**SAGA complex subunit SGF29 (SGF29) in Saccharomyces cerevisiae**

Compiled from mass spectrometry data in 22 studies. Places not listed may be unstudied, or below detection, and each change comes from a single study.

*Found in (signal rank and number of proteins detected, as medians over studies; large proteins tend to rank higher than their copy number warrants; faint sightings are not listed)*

• cultured cells [#2000 of 4100 (13 studies, middle half 1700 to 2600)]

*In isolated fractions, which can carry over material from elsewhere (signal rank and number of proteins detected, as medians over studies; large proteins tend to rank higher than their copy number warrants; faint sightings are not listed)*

• cultured cells, chromatin [#1100 of 4600 (1 study)]
• cultured cells, nucleus [#1000 of 3400 (1 study)]

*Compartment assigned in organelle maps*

• nucleus [yeast cells]

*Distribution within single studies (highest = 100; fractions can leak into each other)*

• fractions of cultured cells: 30 kDa filter retentate 100, 100 kDa filter retentate 74, 50 kDa filter retentate 43

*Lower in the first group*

• tunicamycin (4 h) vs untreated — wild-type Saccharomyces cerevisiae cells grown in SCD medium — quantified only in WT untreated (n=4)
• Zeocin vs untreated, in wild-type cells — chromatin fraction of alpha-factor G1-arrested Saccharomyces cerevisiae cells — 1.5× (n=3)
• 2 h glycerol at 37°C vs glucose, wild type — Saccharomyces cerevisiae BY4741 cells — 1.6× (n=4)
• oleate vs glucose as carbon source — whole cells of Saccharomyces cerevisiae strain BY4741 — 1.6× (n=4)

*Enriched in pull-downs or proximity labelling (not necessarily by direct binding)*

• Hsf1 pull-down vs negative control, both after heat shock — immunoprecipitates from Saccharomyces cerevisiae cells — quantified only in Hsf1 heat shock (n=3)

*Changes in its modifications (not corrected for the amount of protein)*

• S101 phosphorylation (P25554): nitrogen starvation vs exponential growth, wild type — Saccharomyces cerevisiae wild-type cells grown in synthetic dextrose complete medium — 1.9× lower (n=6)
• S139 phosphorylation (P25554): rapamycin for 1 h vs untreated, in npr1 deletion cells — Saccharomyces cerevisiae cells grown in synthetic dextrose complete medium — 1.7× lower (n=3)
• S139 phosphorylation (P25554): nitrogen starvation vs exponential growth, wild type — Saccharomyces cerevisiae wild-type cells grown in synthetic dextrose complete medium — 1.9× lower (n=6)
• S139 phosphorylation (P25554): starvation vs exponential growth — Saccharomyces cerevisiae BY4741 cells — 3.3× higher (n=2)